# ATIC, Bifunctional purine biosynthesis protein ATIC, Equus caballus

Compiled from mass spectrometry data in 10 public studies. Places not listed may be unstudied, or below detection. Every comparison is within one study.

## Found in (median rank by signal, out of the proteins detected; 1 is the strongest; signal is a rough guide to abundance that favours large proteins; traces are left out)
  myofibroblasts [rank 110 of 3200 (1 study)]
  articular cartilage [rank 190 of 3000 (1 study)]
  right atrium [rank 250 of 3900 (2 studies, 190 to 300)]
  left ventricle [rank 290 of 3600 (2 studies, 220 to 360)]
  right ventricle [rank 360 of 4600 (1 study)]
  left atrium [rank 370 of 3100 (3 studies, 210 to 370)]
  synovial fluid [rank 220 of 670 (1 study)]
  dental pulp [rank 260 of 880 (1 study)]
  endometrium [rank 390 of 2000 (1 study)]
  superficial digital flexor tendon [rank 650 of 4600 (1 study)]
  common digital extensor tendon [rank 610 of 3800 (1 study)]
  deep digital flexor tendon [rank 660 of 3900 (1 study)]
  yolk sac fluid [rank 280 of 660 (1 study)]

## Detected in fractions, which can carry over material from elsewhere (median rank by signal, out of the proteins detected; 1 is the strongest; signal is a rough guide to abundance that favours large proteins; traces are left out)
  myofibroblasts, culture medium [rank 140 of 610 (1 study)]